Title: dap1 (Cytochrome P450 regulator dap1), Schizosaccharomyces pombe

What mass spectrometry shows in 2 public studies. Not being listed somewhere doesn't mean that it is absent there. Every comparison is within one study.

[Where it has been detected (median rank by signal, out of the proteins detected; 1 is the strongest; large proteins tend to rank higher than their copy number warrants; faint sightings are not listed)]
- cultured cells | no. 1700 of 3600 (1 study)

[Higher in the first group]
- thiamine (4 h, slp1 repression) vs 0 h — fission yeast p41-nmt1:slp1 cells grown in EMM — 1.6x (n=4)
- thiamine (5 h, slp1 repression) vs 0 h — fission yeast p41-nmt1:slp1 cells grown in EMM — 1.6x (n=4)
- thiamine (6 h, slp1 repression) vs 0 h — fission yeast p41-nmt1:slp1 cells grown in EMM — 1.8x (n=4)